## Heart ventricle metabolites in cardiomyocyte Rev-erbα/β knockout versus wild-type mice on a high-fat high-sucrose diet

Rev-erbα and Rev-erbβ are circadian clock nuclear receptors that repress metabolic genes at particular times of day. Male mice lacking both in cardiomyocytes, and wild-type controls, were fed a high-fat high-sucrose diet from early adulthood. Their ventricles were then profiled by targeted triple-quadrupole metabolomics covering central carbon metabolism, amino acids, acyl-CoAs and acylcarnitines.

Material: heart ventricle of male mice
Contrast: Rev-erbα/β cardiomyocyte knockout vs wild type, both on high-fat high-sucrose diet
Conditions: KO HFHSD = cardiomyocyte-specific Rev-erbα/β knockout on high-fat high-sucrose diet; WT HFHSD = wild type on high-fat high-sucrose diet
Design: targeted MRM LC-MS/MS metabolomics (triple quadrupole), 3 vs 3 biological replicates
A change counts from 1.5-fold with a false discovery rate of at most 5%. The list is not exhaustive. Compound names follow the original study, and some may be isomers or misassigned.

Of 56 compounds compared, 9 were higher and 11 lower in “KO HFHSD” than in “WT HFHSD”.

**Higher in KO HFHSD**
Glucose 6-phosphate or Fructose 6-phosphate — 3.4x, q=0.0002
Spermidine — 2.8x, q=0.003
Putrescine — 2.7x, q=0.0001
Succinyl-CoA — 2.6x, q=0.003
Betaine — 2.4x, q=0.0005
Guanine — 2.3x, q=0.0004
Proline — 2x, q=0.001
Oxaloacetic acid — 2x, q=0.02
Aspartic acid — 1.8x, q=0.002

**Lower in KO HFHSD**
CAR 16:0 — 22x, q=0.0001
CAR 8:0 — 17x, q=3e-06
CAR 7:0 — 10x, q=6e-05
CAR 4:0 — 7.9x, q=0.0001
Succinic acid — 4.5x, q=0.0001
CAR 3:0 — 3.5x, q=0.0007
Glycerol 3-phosphate — 3.2x, q=0.0002
CAR 3:0;DC — 2.4x, q=0.001
Methylglutarylcarnitine — 2.3x, q=0.0007
CAR 2:0 — 2.1x, q=0.004
CAR 5:0 — 1.6x, q=0.03

Even under a lipid-rich diet, knockout hearts have much lower acylcarnitines, with palmitoylcarnitine (CAR 16:0) falling most and CAR 8:0, CAR 7:0 and CAR 4:0 also strongly reduced. This suggests fatty acids are not being channelled into mitochondrial oxidation. Glucose 6-phosphate/fructose 6-phosphate, putrescine and spermidine are higher, while succinate and glycerol 3-phosphate are lower.